Rattus norvegicus Rps12l12 (40S ribosomal protein S12)

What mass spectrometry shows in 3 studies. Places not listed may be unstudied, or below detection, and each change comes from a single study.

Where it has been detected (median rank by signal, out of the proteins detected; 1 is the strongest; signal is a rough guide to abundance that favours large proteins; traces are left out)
kidney	rank 410 of 4900 (2 studies, 320 to 500)
bone marrow mesenchymal stromal cells	rank 1200 of 7300 (1 study)

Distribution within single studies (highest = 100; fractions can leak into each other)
liver 100, testis 66, kidney 61, brain 40

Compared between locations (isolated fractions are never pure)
Rattus norvegicus; brain vs liver: 2.5-fold lower (n=3)
Rattus norvegicus; kidney vs liver: 1.7-fold lower (n=3)